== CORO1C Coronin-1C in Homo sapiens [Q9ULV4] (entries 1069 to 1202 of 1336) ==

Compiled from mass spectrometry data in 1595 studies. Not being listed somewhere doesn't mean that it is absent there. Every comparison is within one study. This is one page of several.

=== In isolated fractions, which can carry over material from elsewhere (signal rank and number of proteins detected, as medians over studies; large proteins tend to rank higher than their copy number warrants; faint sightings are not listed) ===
• A549 cells, late endosomes (Homo sapiens with Influenza A virus) [rank 1400 of 7200 (1 study)]
• neuroblastoma xenograft, plasma membrane [rank 1100 of 4400 (1 study)]
• hippocampus, lysis buffer extract [rank 1200 of 4300 (1 study)]
• metastatic melanoma tissue, extracellular vesicles [rank 1500 of 6000 (1 study)]
• 16HBE14o- cells, microvesicles (Homo sapiens with Mycobacteroides abscessus) [rank 1300 of 4500 (1 study)]
• HEK293T cells, microsomes [rank 1900 of 6400 (1 study)]

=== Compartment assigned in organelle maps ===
• cytoplasm [MRC-5 cells, fibroblasts, HCT116 cells]

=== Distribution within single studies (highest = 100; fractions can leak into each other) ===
• kidney cancer cell lines 100, biliary tract cancer cell lines 92, pleura cancer cell lines 89, thyroid cancer cells 73, down to prostate cancer cell lines 29
• BT-549 cells 100, HCC1569 cells 97, HCC1937 cells 90, HCC1954 cells 80, down to SK-BR-3 cells 36
• HCC1143 cells 100, HCC38 cells 83, BT-20 cells 81, MDA-MB-157 cells 73, down to HCC1419 cells 46
• MDA-MB-231 cells 100, BT-549 cells 87, HCC1937 cells 55, HCC2157 cells 54, down to MDA-MB-453 cells 39
• cortical neurons 100, neural progenitor cells 92, induced pluripotent stem cells 31
• hepatic stellate cells 100, liver sinusoidal endothelial cells 40, Kupffer cells 28, hepatocytes 12
• foreskin fibroblasts 100, embryoid bodies 33, induced pluripotent stem cells 21
• RKO cells 100, HT-29 cells 53, induced pluripotent stem cells 35
• foreskin fibroblasts 100, embryoid bodies 39, embryonic stem cells 28
• foreskin fibroblasts 100, embryoid bodies 51, embryonic stem cells 31
• TOM-1 cells cell surface 100, SEM cells cell surface 62, EBV B lymphoblastoid cells cell surface 55, KOPN-8 cells cell surface 52, down to SUP-B15 cells cell surface 35
• HEL92.1.7 cells 100, SET-2 cells 52, UT-7 cells 50, NB4 cells 41, down to SKM-1 cells 11
• G-361 cells 100, SK-MEL-3 cells 74, RPMI-7951 cells 73, SK-MEL-1 cells 73, down to A375 cells 33
• CCRF-SB cells 100, COG-LL-356h cells 96, KARPAS-45 cells 95, Kasumi-10 cells 94, down to Kasumi-2 cells 20
• SU.86.86 cells 100, KYSE-270 cells 70, TT cells 33, COR-L24 cells 13
• foreskin fibroblasts 100, 2102Ep cells 41, embryonic stem cells 31
• lateral ganglionic eminence 100, medial ganglionic eminence 78, striatum 58, subplate 52, down to spinal cord 32
• PNT2 cells membranes 100, Caco-2 cells membranes 89
• HFE cells 100, NUGC cells 48, MKN cells 38
• iPSC-derived endothelial cells 100, HUVEC 93, induced pluripotent stem cells 29
• CAL-33 cells 100, SK-N-AS cells 93, Jurkat cells 50, HEK293T cells 49
• white adipose tissue 100, stromal vascular fraction 91, adipocytes 30
• RPE1 cells 100, U2OS cells 50, HCT116 cells 28, HEK293T cells 23
• HLE cells 100, HLF cells 96, SNU-387 cells 87, Huh7 cells 76, down to PLC/PRF/5 cells 42
• BLM cells 100, SK-MEL-147 cells 82, SK-MEL-2 cells 62, K562 cells 57, down to MCF7 cells 17
• U266 cells extracellular vesicles 100, MM.1S cells extracellular vesicles 77, H929 cells extracellular vesicles 11
• Panc 10.05 cells 100, SW1990 cells 67, PANC-1 cells 56, MIA PaCa-2 cells 50, down to HPAC cells 33
• RKO cells 100, GAMG cells 99, A549 cells 67, U2OS cells 63, down to LNCaP cells 5
• HLE cells 100, HLF cells 95, SNU-387 cells 86, Huh7 cells 76, down to PLC/PRF/5 cells 42
• NCI-H1975 cells culture medium 100, NCI-H23 cells culture medium 87, NCI-H1437 cells culture medium 48
• GIN31 cells 100, GIN28 cells 70, astrocytes 62, GIN8 cells 42
• pancreatic stellate cells 100, PANC-1 and stellate cell co-culture 31, PANC-1 cells 21
• pancreatic stellate cells 100, PANC-1 and stellate cell co-culture 28, PANC-1 cells 20
• SK-OV-3 cells 100, JHOC-5 cells 60, ES-2 cells 57, A2780 cells 31, down to OVSAHO cells 14
• gastric tumor stroma 100, gastric tumor tissue immune cells 36, gastric tumor tissue 18
• fractions of neural stem cells: nucleus 100, cytosol 66, whole 47
• MDA-MB-231 cells mitochondria 100, MCF-12F cells mitochondria 91, T47D cells mitochondria 13

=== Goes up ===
• BRAF-inhibitor-resistant human A375R melanoma cells selected with PLX4032 vs human A375 melanoma cells | BRAF-inhibitor-resistant A375R vs parental A375, both DMSO-treated | 1.6× (n=4)
• blood plasma fractions of elderly patients after depletion of abundant proteins | activated platelet-rich plasma vs platelet-poor plasma | 26× (n=32)
• plasma-derived extracellular vesicles from patients with visceral leishmaniasis | 3 months after liposomal amphotericin B treatment vs active disease before treatment | 2.1× (n=3, technical repeats)
• human bone marrow reticulocytes vs human circulating reticulocytes isolated from peripheral blood | bone marrow (immature) reticulocytes vs circulating reticulocytes | 2.8× (n=4)
• human BT-549 breast cancer cells vs human MCF-10A breast epithelial cells | BT-549 triple-negative breast cancer cells vs non-tumorigenic MCF-10A cells | 1.8× (n=9)
• engineered cardiac microtissues from human embryonic stem cell-derived cardiomyocytes and fibroblasts | hESC-macrophage engraftment vs no macrophages, day 3 | 2.1× (n=7)
• engineered cardiac microtissues from human embryonic stem cell-derived cardiomyocytes and fibroblasts | hESC-macrophage engraftment vs no macrophages, day 14 | 1.9× (n=9)
• human CD4+ T cells infected in vitro with wild-type HIV-1 | tazemetostat vs DMSO, wild-type HIV-1 infection | 1.8× (n=6)
• human cerebral organoids derived from stem cells | day 43 vs day 0 of differentiation | 1.9× (n=4)
• human cerebral organoids derived from stem cells | day 70 vs day 0 of differentiation | 2.3× (n=4)
• human cerebral organoids derived from stem cells | day 120 vs day 0 of differentiation | 1.9× (n=4)
• colorectal carcinoma tissue vs colorectal adenoma tissue | colorectal cancer vs adenoma | 1.6× (n=30)
• conditioned basal media from primary human coronary artery smooth muscle cells | L37AY40A mutant anastellin (30 µM, 24 h) vs untreated | 2.7× (n=3)
• 10-week cortical organoids differentiated from human induced pluripotent stem cells vs human induced pluripotent stem cells (UCLiOO017-A-1 line) | cortical organoids (IDMA medium) vs undifferentiated iPSCs | 4.3× (n=3)
• 10-week cortical organoids differentiated from human induced pluripotent stem cells vs human induced pluripotent stem cells (UCLiOO017-A-1 line) | cortical organoids (BrainPhys medium) vs undifferentiated iPSCs | 2.6× (n=3)
• embryoid bodies differentiated from human hi12 iPSCs vs human hi12 induced pluripotent stem cells | embryoid bodies vs iPSCs | 1.5× (n=3)
• embryoid bodies differentiated from human H9 embryonic stem cells vs human H9 embryonic stem cells | embryoid body differentiation vs undifferentiated stem cells | 1.3× (n=3)
• embryoid bodies differentiated from human HS980 embryonic stem cells vs human HS980 embryonic stem cells | embryoid body differentiation vs undifferentiated stem cells | 1.6× (n=3)
• human HEK293 cells | ATP5F1B knockout vs wild type | 1.6× (n=3)
• differentiated human HepaRG hepatocyte-like cells | middle-dose deoxynivalenol vs DMSO vehicle | 1.7× (n=4)
• differentiated human HepaRG hepatocyte-like cells | high-dose deoxynivalenol vs DMSO vehicle | 2.1× (n=4)
• human induced pluripotent stem cells undergoing hepatogenic differentiation | day 20 of HC3X differentiation vs day 0 undifferentiated | 3.9× (n=4)
• human HT-1080 fibrosarcoma cells | miR-940 overexpression vs control pre-miR transfection | 1.7× (n=4)
• human imBMEP-A immortalized bone marrow erythroid progenitor cells | day 7 vs day 0 of differentiation | 3.4× (n=8)
• induced hepatocytes differentiated from human iPSCs in culture vs human induced pluripotent stem cells | induced hepatocytes vs iPSCs, both control | 2.8× (n=5)
• human hiPSC-derived Ngn2-induced neurons vs human hiPSCs | Ngn2-induced neurons (18 days) vs hiPSCs | 3.7× (n=2)
• H9 human embryonic stem cells differentiating into induced neurons by NGN2 induction | day 1 vs day 0 of neuronal differentiation | 2.2× (n=2)
• H9 human embryonic stem cells differentiating into induced neurons by NGN2 induction | day 2 vs day 0 of neuronal differentiation | 3.1× (n=2)
• H9 human embryonic stem cells differentiating into induced neurons by NGN2 induction | day 4 vs day 0 of neuronal differentiation | 3.1× (n=2)
• H9 human embryonic stem cells differentiating into induced neurons by NGN2 induction | day 6 vs day 0 of neuronal differentiation | 4× (n=2); this study has 4 more such comparisons
• human iPSC-derived NGN2-induced glial-free excitatory neurons (igNeurons) differentiated from iPSCs | 9 days of differentiation vs undifferentiated iPSCs | 5.8× (n=3)
• human iPSC-derived NGN2-induced glial-free excitatory neurons (igNeurons) differentiated from iPSCs | day 15 vs day 9 of differentiation | 1.5× (n=3)
• human iPSC-derived NGN2-induced glial-free excitatory neurons (igNeurons) differentiated from iPSCs | day 40 neurons vs undifferentiated iPSCs | 6.4× (n=3)
• human iPSC-derived cells carrying doxycycline-inducible NGN2, cultured feeder-free | day 7 of neuronal induction vs undifferentiated iPSCs | 2× (n=3)
• human iPSC-derived cells carrying doxycycline-inducible NGN2, cultured feeder-free | day 14 of neuronal induction vs undifferentiated iPSCs | 2× (n=3)
• human iPSC-derived cardiomyocytes | day 60 vs day 5 of maturation, cTnC D65A mutant | 2.2× (n=3)
• human iPSC-derived endothelial cells vs human induced pluripotent stem cells | iPSC-derived endothelial cells (day 21) vs undifferentiated iPSCs | 3.3× (n=3)
• human induced pluripotent stem cells differentiated into keratinocytes in culture | day 17 of differentiation vs day 0 | 1.8× (n=5)
• human KOLF2.1J iPSCs differentiated into neurons in culture | day 3 of neuronal differentiation vs undifferentiated iPSCs | 1.7× (n=5)
• human KOLF2.1J iPSCs differentiated into neurons in culture | day 7 of neuronal differentiation vs undifferentiated iPSCs | 3.7× (n=5)
• human KOLF2.1J iPSCs differentiated into neurons in culture | day 10 of neuronal differentiation vs undifferentiated iPSCs | 4.9× (n=5)
• human KOLF2.1J iPSCs differentiated into neurons in culture | day 14 of neuronal differentiation vs undifferentiated iPSCs | 6.3× (n=5); this study has 2 more such comparisons
• human NGN3-inducible iPSC-derived neurons (NGN3m line) differentiated in culture | day 3 vs day 0 of doxycycline-induced NGN3 differentiation | 1.7× (n=3)
• human NGN3-inducible iPSC-derived neurons (NGN3m line) differentiated in culture | day 5 vs day 0 of doxycycline-induced NGN3 differentiation | 3.1× (n=3)
• human NGN3-inducible iPSC-derived neurons (NGN3m line) differentiated in culture | day 5 vs day 3 of doxycycline-induced NGN3 differentiation | 1.8× (n=3)
• human Ff-I01 iPSCs differentiated into hepatocyte-like cells in 2D culture | day 4 of differentiation vs day 0 iPSCs | 2.1× (n=2)
• human Ff-I01 iPSCs differentiated into hepatocyte-like cells in 2D culture | day 7 of differentiation vs day 0 iPSCs | 1.7× (n=3)
• human Ff-I01 iPSCs differentiated into hepatocyte-like cells in 2D culture | day 9 of differentiation vs day 0 iPSCs | 1.6× (n=3)
• human Ff-I01 iPSCs differentiated into hepatocyte-like cells in 2D culture | day 11 of differentiation vs day 0 iPSCs | 1.9× (n=3); this study has 3 more such comparisons
• RIPA-soluble protein fraction of human liver tissue | severe alcohol-related hepatitis vs healthy liver | 2.2× (n=11)
• RIPA-soluble protein fraction of human liver tissue | severe alcohol-related hepatitis vs alcohol-related cirrhosis | 1.8× (n=12)
• RIPA-insoluble protein fraction of human liver tissue | severe alcohol-related hepatitis vs healthy liver | 1.8× (n=11)
• human LUHMES cells differentiated towards neurons in culture | day 15 of differentiation vs day 0, wild type | 2.6× (n=3)
• monocyte-derived myeloid cells from healthy human blood donors vs monocytes from healthy human blood donors | M1 macrophages vs monocytes | 2.7× (n=3)
• monocyte-derived myeloid cells from healthy human blood donors vs monocytes from healthy human blood donors | M2 macrophages vs monocytes | 2.5× (n=3)
• human MCF10A cells | TGF-β1 (10 days) vs untreated | 1.3× (n=2)
• human MCF-7 breast cancer cells | FGF2 (24 h) vs control | 1.6× (n=3)
• human MCF-7 breast cancer cells | FGF4 (24 h) vs control | 1.7× (n=3)
• serum-free culture medium of human MDA-MB-231 breast cancer cells | palbociclib (7 days) vs DMSO | 1.8× (n=3)
• human MO3.13 oligodendroglial cell line | PMA (96 h) vs untreated | 1.7× (n=3)
• human iPSC-derived patterned motor neurons | differentiation time point 10 vs time point 1 | 3.3× (n=2)
• neural progenitor cells differentiated from human induced pluripotent stem cells vs human induced pluripotent stem cells | neural progenitor cells vs pluripotent stem cells | 2.8× (n=6)
• iPSC-derived neural stem cells from human donors | 3D neurosphere culture vs 2D monolayer culture | 2.1× (n=5)
• 3D neural stem cell spheroids derived from human SBAD2 iPSCs by neural induction vs human SBAD2 induced pluripotent stem cells | day 21 neural stem cells vs day 0 iPSCs | 1.7× (n=5)
• neutrophil extracellular traps released by human blood neutrophils | PAR2 agonist AC 264613 (100 µM, 3 h) vs untreated | 2.7× (n=3)
• human PaTu-8902 pancreatic cancer cells | 5 uM brequinar (7 days) vs DMSO | 1.4× (n=3)
• human PC3 prostate cancer cells vs human RWPE-1 benign prostate epithelial cells | PC3 prostate cancer cells vs benign RWPE-1 cells, both in MEM | 1.6× (n=3)
• laser-microdissected cells from formalin-fixed prostate tissue of a patient with signet ring cell carcinoma | signet ring carcinoma cells vs non-cancerous epithelial cells | 2.4× (n=3)
• human induced pluripotent stem cell-derived retinal pigment epithelium monolayers | 12 h after enzymatic dissociation vs undissociated monolayer | 1.5× (n=3)
• human induced pluripotent stem cell-derived retinal pigment epithelium monolayers | 48 h after enzymatic dissociation vs undissociated monolayer | 1.6× (n=3)
• human SH-SY5Y neuroblastoma cells | retinoic acid in 10% FBS for 6 days vs undifferentiated | 1.6× (n=3)
• human SH-SY5Y neuroblastoma cells | retinoic acid then retinoic acid plus TPA in 10% FBS for 6 days vs undifferentiated | 1.7× (n=3)
• pooled Type II muscle fibres from vastus lateralis of young men in the resistance training group | after vs before 4 weeks of resistance training | 1.6× (n=9)
• sputum of adults and adolescents | elexacaftor/tezacaftor/ivacaftor therapy (3 months) vs before therapy, in cystic fibrosis | 1.6× (n=33)
• sputum of adults and adolescents | primary ciliary dyskinesia vs cystic fibrosis before therapy | 1.8× (n=29)
• human pluripotent stem cells differentiating into cerebral organoids | 8 days vs 0 min of differentiation | 1.3× (n=4)
• patient-derived SU-DIPGXIII diffuse midline glioma cells | FB23-2 (8 µM, 24 h) vs DMSO | 1.6× (n=3)
• in vitro stimulated primary human T cells | chronic vs acute stimulation at day 6 | 1.8× (n=3)
• in vitro stimulated primary human T cells | chronic vs acute stimulation at day 8 | 2× (n=3)
• intact dorsal forebrain-enriched telencephalic organoids grown from human H9 embryonic stem cells | day 60 vs day 40 | 1.4× (n=3)
• human CAPN2-knockout THP-1 cells | PMA (24 h) vs untreated, in CAPN2 knockout cells | 1.7× (n=4)
• culture supernatant of human THP-1 cells | TNF plus cycloheximide (24 h) vs before treatment | 2.1× (n=4)
• PMA-differentiated human THP-1 macrophages vs human THP-1 cells | PMA-differentiated M0 macrophages vs undifferentiated THP-1 monocytes | 3.5× (n=3)
• human thymus tissue | type B3 thymoma vs type A thymoma | 1.9× (n=5)
• human UM-Chor1 chordoma cells expressing Cas9 | TBXT-inhibiting DARPin D4 vs control DARPin E3_5, both with non-targeting sgRNA | 2.6× (n=3)
• human UM-Chor1 chordoma cells expressing Cas9 | TBXT-inhibiting DARPin D4 vs control DARPin E3_5, both with IGFBP3 knockout | 2.3× (n=3)

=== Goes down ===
• human 22Rv1 prostate cancer cells vs human RWPE-1 benign prostate epithelial cells | 22Rv1 prostate cancer cells vs benign RWPE-1 cells, both in MEM | 2.2× (n=3)
• primary human brain astrocytes cultured from healthy cortical tissue | SARS-CoV-2 infection vs mock | 1.5× (n=3)
• primary human brain astrocytes cultured from healthy cortical tissue | HIV-1 and SARS-CoV-2 co-infection vs mock | 1.6× (n=3)
• primary B cells isolated from human peripheral blood and cultured | EBV infection (2 days) vs uninfected | 1.6× (n=3)